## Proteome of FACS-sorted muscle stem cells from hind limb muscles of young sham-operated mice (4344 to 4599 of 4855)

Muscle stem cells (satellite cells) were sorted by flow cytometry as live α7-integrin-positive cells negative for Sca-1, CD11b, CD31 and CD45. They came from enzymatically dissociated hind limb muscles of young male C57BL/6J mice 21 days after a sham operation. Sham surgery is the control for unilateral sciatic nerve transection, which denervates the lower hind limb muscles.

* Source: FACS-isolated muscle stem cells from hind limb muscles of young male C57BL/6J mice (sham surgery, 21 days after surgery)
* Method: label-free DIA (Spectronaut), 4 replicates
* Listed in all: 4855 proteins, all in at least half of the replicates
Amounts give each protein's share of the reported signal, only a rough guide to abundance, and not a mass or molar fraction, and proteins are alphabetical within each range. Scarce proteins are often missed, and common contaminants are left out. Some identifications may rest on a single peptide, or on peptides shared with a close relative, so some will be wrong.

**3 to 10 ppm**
Gene	Protein id	Protein
Abcb6	Q9DC29	ATP-binding cassette sub-family B member 6
Abcc1	O35379	Multidrug resistance-associated protein 1
Abhd10	Q6PE15	Palmitoyl-protein thioesterase ABHD10, mitochondrial
Adck1	Q9D0L4	AarF domain-containing protein kinase 1
Afg2a	Q3UMC0	ATPase family gene 2 protein homolog A
Agps	Q8C0I1	Alkyldihydroxyacetonephosphate synthase, peroxisomal
Akt3	Q9WUA6	RAC-gamma serine/threonine-protein kinase
Arfgef2	A2A5R2	Brefeldin A-inhibited guanine nucleotide-exchange protein 2
Arl2bp	Q9D385	ADP-ribosylation factor-like protein 2-binding protein
Arl6	O88848	ADP-ribosylation factor-like protein 6
Arl8a	Q8VEH3	ADP-ribosylation factor-like protein 8A
Armt1	A6H630	Damage-control phosphatase ARMT1
Arvcf	P98203	Splicing regulator ARVCF
Atf1	P81269	Cyclic AMP-dependent transcription factor ATF-1
Atf7ip	Q7TT18	Activating transcription factor 7-interacting protein 1
Bmal1	Q9WTL8	Basic helix-loop-helix ARNT-like protein 1
Cab39l	Q9DB16	Calcium-binding protein 39-like
Cactin	Q9CS00	Splicing factor Cactin
Cadm4	Q8R464	Cell adhesion molecule 4
Cby1	Q9D1C2	Protein chibby homolog 1
Ccdc8	D3YZV8	Coiled-coil domain-containing protein 8 homolog
Ccnk	O88874	Cyclin-K
Ccnt1	Q9QWV9	Cyclin-T1
Ccz1	Q8C1Y8	Vacuolar fusion protein CCZ1 homolog
Cdk2ap1	O35207	Cyclin-dependent kinase 2-associated protein 1
Cebpd	Q00322	CCAAT/enhancer-binding protein delta
Cenpc	P49452	Centromere protein C
Chordc1	Q9D1P4	Cysteine and histidine-rich domain-containing protein 1
Ciao2b	Q9D187	Cytosolic iron-sulfur assembly component 2B
Cmbl	Q8R1G2	Carboxymethylenebutenolidase homolog
Cntln	A2AM05	Centlein
Cog2	Q921L5	Conserved oligomeric Golgi complex subunit 2
Cog3	Q8CI04	Conserved oligomeric Golgi complex subunit 3
Commd4	Q9CQ02	COMM domain-containing protein 4
Cops7b	Q8BV13	COP9 signalosome complex subunit 7b
Crtc1	Q68ED7	CREB-regulated transcription coactivator 1
Ctf1	Q60753	Cardiotrophin-1
D17h6s53e	Q9Z1R4	Uncharacterized protein C6orf47 homolog
Dab2	P98078	Disabled homolog 2
Dap	Q91XC8	Death-associated protein 1
Dctn6	Q9WUB4	Dynactin subunit 6
Ddx59	Q9DBN9	Probable ATP-dependent RNA helicase DDX59
Dgkz	Q80UP3	Diacylglycerol kinase zeta
Dhx40	Q6PE54	Probable ATP-dependent RNA helicase DHX40
Dst	Q91ZU6	Dystonin
Dusp15	Q8R4V2	Dual specificity protein phosphatase 15
Edc3	Q8K2D3	Enhancer of mRNA-decapping protein 3
Eif1ad	Q3THJ3	Probable RNA-binding protein EIF1AD
Eif2b2	Q99LD9	Translation initiation factor eIF2B subunit beta
Eif4ebp2	P70445	Eukaryotic translation initiation factor 4E-binding protein 2
Elf2	Q9JHC9	ETS-related transcription factor Elf-2
Elmo1	Q8BPU7	Engulfment and cell motility protein 1
Elovl1	Q9JLJ5	Very long chain fatty acid elongase 1
Elovl5	Q8BHI7	Very long chain fatty acid elongase 5
Emb	P21995	Embigin
Eml3	Q8VC03	Echinoderm microtubule-associated protein-like 3
Emsy	Q8BMB0	BRCA2-interacting transcriptional repressor EMSY
Ephx3	Q3V1F8	Epoxide hydrolase 3
Ercc3	P49135	General transcription and DNA repair factor IIH helicase/translocase subunit XPB
Erlec1	Q8VEH8	Endoplasmic reticulum lectin 1
Esam	Q925F2	Endothelial cell-selective adhesion molecule
Exoc2	Q9D4H1	Exocyst complex component 2
Exoc5	Q3TPX4	Exocyst complex component 5
Ezh1	P70351	Histone-lysine N-methyltransferase EZH1
Faim	Q9WUD8	Fas apoptotic inhibitory molecule 1
Fam20b	Q8VCS3	Glycosaminoglycan xylosylkinase
Far1	Q922J9	Fatty acyl-CoA reductase 1
Fez2	Q6TYB5	Fasciculation and elongation protein zeta-2
Fos	P01101	Protein c-Fos
Fosl2	P47930	Fos-related antigen 2
Fundc1	Q9DB70	FUN14 domain-containing protein 1
Fuom	Q8R2K1	Fucose mutarotase
Gabpb1	Q00420	GA-binding protein subunit beta-1
Galnt16	Q9JJ61	Polypeptide N-acetylgalactosaminyltransferase 16
Gas7	Q60780	Growth arrest-specific protein 7
Gbp3	Q61107	Guanylate-binding protein 3
Gfer	P56213	FAD-linked sulfhydryl oxidase ALR
Gigyf1	Q99MR1	GRB10-interacting GYF protein 1
Gnl2	Q99LH1	Nucleolar GTP-binding protein 2
Gpaa1	Q9WTK3	GPI-anchor transamidase component GPAA1
Gpsm1	Q6IR34	G-protein-signaling modulator 1
Guk1	Q64520	Guanylate kinase
Hdac6	Q9Z2V5	Protein deacetylase HDAC6
Hint3	Q9CPS6	Adenosine 5'-monophosphoramidase HINT3
Hirip3	Q8BLH7	HIRA-interacting protein 3
Hmbs	P22907	Porphobilinogen deaminase
Hspa14	Q99M31	Heat shock 70 kDa protein 14
Hspbp1	Q99P31	Hsp70-binding protein 1
Htatip2	Q9Z2G9	Protein HTATIP2
Igsf3	Q6ZQA6	Immunoglobulin superfamily member 3
Ing1	Q9QXV3	Inhibitor of growth protein 1
Ino80c	Q8BHA0	INO80 complex subunit C
Ints10	Q8K2A7	Integrator complex subunit 10
Ints4	Q8CIM8	Integrator complex subunit 4
Ints5	Q8CHT3	Integrator complex subunit 5
Irs2	P81122	Insulin receptor substrate 2
Itpr3	P70227	Inositol 1,4,5-trisphosphate-gated calcium channel ITPR3
Kmt2a	P55200	Histone-lysine N-methyltransferase 2A
Kri1	Q8VDQ9	Protein KRI1 homolog
Larp6	Q8BN59	La-related protein 6
Ldlrap1	Q8C142	Low density lipoprotein receptor adapter protein 1
Lgals3	P16110	Galectin-3
Lss	Q8BLN5	Lanosterol synthase
Lyn	P25911	Tyrosine-protein kinase Lyn
Man1a2	P39098	Mannosyl-oligosaccharide 1,2-alpha-mannosidase IB
Map3k5	O35099	Mitogen-activated protein kinase kinase kinase 5
Map3k6	Q9WTR2	Mitogen-activated protein kinase kinase kinase 6
Mau2	Q9D2X5	MAU2 chromatid cohesion factor homolog
Mboat7	Q8CHK3	Membrane-bound acylglycerophosphatidylinositol O-acyltransferase MBOAT7
Mdc1	Q5PSV9	Mediator of DNA damage checkpoint protein 1
Med15	Q924H2	Mediator of RNA polymerase II transcription subunit 15
Med23	Q80YQ2	Mediator of RNA polymerase II transcription subunit 23
Med24	Q99K74	Mediator of RNA polymerase II transcription subunit 24
Med27	Q9DB40	Mediator of RNA polymerase II transcription subunit 27
Med29	Q9DB91	Mediator of RNA polymerase II transcription subunit 29
Mettl13	Q91YR5	eEF1A lysine and N-terminal methyltransferase
Mpg	Q04841	DNA-3-methyladenine glycosylase
Mphosph8	Q3TYA6	M-phase phosphoprotein 8
Mrpl40	Q9Z2Q5	Large ribosomal subunit protein mL40
Mrpl55	Q9CZ83	Large ribosomal subunit protein mL55
Mrpl58	Q8R035	Large ribosomal subunit protein mL62
Mrps26	Q80ZS3	Small ribosomal subunit protein mS26
mt-Co3	P00416	Cytochrome c oxidase subunit 3
Mtnd4	P03911	NADH-ubiquinone oxidoreductase chain 4
Mtpap	Q9D0D3	Poly(A) RNA polymerase, mitochondrial
Mybl1	P51960	Myb-related protein A
Myl4	P09541	Myosin light chain 4
Myo9b	Q9QY06	Unconventional myosin-IXb
Nat14	Q8BVG8	Probable N-acetyltransferase 14
Nat2	P50295	Arylamine N-acetyltransferase 2
Nccrp1	G3X9C2	F-box only protein 50
Ncoa2	Q61026	Nuclear receptor coactivator 2
Nefm	P08553	Neurofilament medium polypeptide
Nfkb2	Q9WTK5	Nuclear factor NF-kappa-B p100 subunit
Nhej1	Q3KNJ2	Non-homologous end-joining factor 1
Nkiras2	Q9CR56	NF-kappa-B inhibitor-interacting Ras-like protein 2
Nmt2	O70311	Glycylpeptide N-tetradecanoyltransferase 2
Nob1	Q8BW10	RNA-binding protein NOB1
Npr2	Q6VVW5	Atrial natriuretic peptide receptor 2
Nrbp1	Q99J45	Nuclear receptor-binding protein
Nub1	P54729	NEDD8 ultimate buster 1
Numbl	O08919	Numb-like protein
Nup50	Q9JIH2	Nuclear pore complex protein Nup50
Otud7b	B2RUR8	OTU domain-containing protein 7B
Pam16	Q9CQV1	Mitochondrial import inner membrane translocase subunit TIM16
Parp12	Q8BZ20	Protein mono-ADP-ribosyltransferase PARP12
Paxbp1	P58501	PAX3- and PAX7-binding protein 1
Pcm1	Q9R0L6	Pericentriolar material 1 protein
Pde2a	Q922S4	cGMP-dependent 3',5'-cyclic phosphodiesterase
Pde4d	Q01063	3',5'-cyclic-AMP phosphodiesterase 4D
Pde7b	Q9QXQ1	3',5'-cyclic-AMP phosphodiesterase 7B
Pde8a	O88502	High affinity cAMP-specific and IBMX-insensitive 3',5'-cyclic phosphodiesterase 8A
Pef1	Q8BFY6	Peflin
Phf8	Q80TJ7	Histone lysine demethylase PHF8
Pkig	O70139	cAMP-dependent protein kinase inhibitor gamma
Plekha1	Q8BUL6	Pleckstrin homology domain-containing family A member 1
Plekha2	Q9ERS5	Pleckstrin homology domain-containing family A member 2
Pm20d1	Q8C165	N-fatty-acyl-amino acid synthase/hydrolase PM20D1
Ppp1r10	Q80W00	Serine/threonine-protein phosphatase 1 regulatory subunit 10
Ppp1r11	Q8K1L5	E3 ubiquitin-protein ligase PPP1R11
Prex1	Q69ZK0	Phosphatidylinositol 3,4,5-trisphosphate-dependent Rac exchanger 1 protein
Prkcb	P68404	Protein kinase C beta type
Prmt3	Q922H1	Protein arginine N-methyltransferase 3
Prxl2a	Q9CYH2	Peroxiredoxin-like 2A
Psmb9	P28076	Proteasome subunit beta type-9
Ptgis	O35074	Prostacyclin synthase
Ptpn2	Q06180	Tyrosine-protein phosphatase non-receptor type 2
Ptprd	Q64487	Receptor-type tyrosine-protein phosphatase delta
Ptprj	Q64455	Receptor-type tyrosine-protein phosphatase eta
Pus10	Q9D3U0	tRNA pseudouridine synthase Pus10
Pwp1	Q99LL5	Periodic tryptophan protein 1 homolog
Pwp2	Q8BU03	Periodic tryptophan protein 2 homolog
Pwwp3a	Q6DID5	PWWP domain-containing DNA repair factor 3A
Rab31	Q921E2	Ras-related protein Rab-31
Rabep1	O35551	Rab GTPase-binding effector protein 1
Rbl2	Q64700	Retinoblastoma-like protein 2
Rbm27	Q5SFM8	RNA-binding protein 27
Relch	Q148V7	RAB11-binding protein RELCH
Retreg2	Q6NS82	Reticulophagy regulator 2
Rhoj	Q9ER71	Rho-related GTP-binding protein RhoJ
Rhot2	Q8JZN7	Mitochondrial Rho GTPase 2
Rictor	Q6QI06	Rapamycin-insensitive companion of mTOR
Rnf14	Q9JI90	E3 ubiquitin-protein ligase RNF14
Rnf169	E9Q7F2	E3 ubiquitin-protein ligase RNF169
Rpia	P47968	Ribose-5-phosphate isomerase
Rptor	Q8K4Q0	Regulatory-associated protein of mTOR
Rrad	O88667	GTP-binding protein RAD
Rybp	Q8CCI5	RING1 and YY1-binding protein
Sap30l	Q5SQF8	Histone deacetylase complex subunit SAP30L
Sbno1	Q689Z5	Protein strawberry notch homolog 1
Scaf1	Q5U4C3	Splicing factor, arginine/serine-rich 19
Scfd2	Q8BTY8	Sec1 family domain-containing protein 2
Sdr39u1	Q5M8N4	Epimerase family protein SDR39U1
Selenoh	Q3UQA7	Selenoprotein H
Serpinb1a	Q9D154	Leukocyte elastase inhibitor A
Setd3	Q91WC0	Actin-histidine N-methyltransferase
Sh3bgr	Q9WUZ7	SH3 domain-binding glutamic acid-rich protein
Sil1	Q9EPK6	Nucleotide exchange factor SIL1
Slc1a4	O35874	Neutral amino acid transporter A
Slc1a5	P51912	Neutral amino acid transporter B(0)
Slc2a4	P14142	Solute carrier family 2, facilitated glucose transporter member 4
Slc30a5	Q8R4H9	Proton-coupled zinc antiporter SLC30A5
Slc38a2	Q8CFE6	Sodium-coupled neutral amino acid symporter 2
Slirp	Q9D8T7	SRA stem-loop-interacting RNA-binding protein, mitochondrial
Smarcal1	Q8BJL0	SWI/SNF-related matrix-associated actin-dependent regulator of chromatin subfamily A-like protein 1
Smarcc1	P97496	SWI/SNF complex subunit SMARCC1
Smim12	Q78RX3	Small integral membrane protein 12
Snap47	Q8R570	Synaptosomal-associated protein 47
Snip1	Q8BIZ6	Smad nuclear-interacting protein 1
Snx33	Q4VAA7	Sorting nexin-33
Spg7	Q3ULF4	Mitochondrial inner membrane m-AAA protease component paraplegin
Sphk2	Q9JIA7	Sphingosine kinase 2
Spice1	Q8C804	Spindle and centriole-associated protein 1
Spry1	Q9QXV9	Protein sprouty homolog 1
Spty2d1	Q68FG3	Protein SPT2 homolog
Sra1	Q80VJ2	Steroid receptor RNA activator 1
Srgap2/Srgap1	Q91Z67	SLIT-ROBO Rho GTPase-activating protein 2
Stk39	Q9Z1W9	STE20/SPS1-related proline-alanine-rich protein kinase
Supt4h1a/Supt4h1b	P63271	Transcription elongation factor SPT4-A
Taf1	Q80UV9	Transcription initiation factor TFIID subunit 1
Taf10	Q8K0H5	Transcription initiation factor TFIID subunit 10
Taf5	Q8C092	Transcription initiation factor TFIID subunit 5
Tbc1d10a	P58802	TBC1 domain family member 10A
Tbrg4	Q91YM4	FAST kinase domain-containing protein 4
Tenm4	Q3UHK6	Teneurin-4
Tex10	Q3URQ0	Testis-expressed protein 10
Tle1/Tle4/Tle2	Q62440	Transducin-like enhancer protein 1
Tma16	Q9CR02	Translation machinery-associated protein 16
Tnik	P83510	Traf2 and NCK-interacting protein kinase
Tnrc6b	Q8BKI2	Trinucleotide repeat-containing gene 6B protein
Tox3/Tox4	Q80W03	TOX high mobility group box family member 3
Tram1	Q91V04	Translocating chain-associated membrane protein 1
Triap1	Q9D8Z2	TP53-regulated inhibitor of apoptosis 1
Trim33	Q99PP7	E3 ubiquitin-protein ligase TRIM33
Trmt61a	Q80XC2	tRNA (adenine(58)-N(1))-methyltransferase catalytic subunit TRMT61A
Tspan14	Q8QZY6	Tetraspanin-14
Ube2g2	P60605	Ubiquitin-conjugating enzyme E2 G2
Ubl4a	P21126	Ubiquitin-like protein 4A
Ubr7	Q8BU04	Putative E3 ubiquitin-protein ligase UBR7
Uevld	Q3U1V6	Ubiquitin-conjugating enzyme E2 variant 3
Unk	Q8BL48	RING finger protein unkempt homolog
Urb1	Q571H0	Nucleolar pre-ribosomal-associated protein 1
Usp48	Q3V0C5	Ubiquitin carboxyl-terminal hydrolase 48
Utp4	Q8R2N2	U3 small nucleolar RNA-associated protein 4 homolog
Vps33b	P59016	Vacuolar protein sorting-associated protein 33B
Vti1b	O88384	Vesicle transport through interaction with t-SNAREs homolog 1B
Wdfy3	Q6VNB8	WD repeat and FYVE domain-containing protein 3
Wdr35	Q8BND3	WD repeat-containing protein 35
Wdr81	Q5ND34	WD repeat-containing protein 81
Wtip	Q7TQJ8	Wilms tumor protein 1-interacting protein
Xaf1	Q5NBU8	XIAP-associated factor 1
Znf24	Q91VN1	Zinc finger protein 24
Znf280d	Q68FE8	Zinc finger protein 280D
Znf385a	Q8VD12	Zinc finger protein 385A
Znf622	Q91VY9	Cytoplasmic 60S subunit biogenesis factor ZNF622
Znfx1	Q8R151	NFX1-type zinc finger-containing protein 1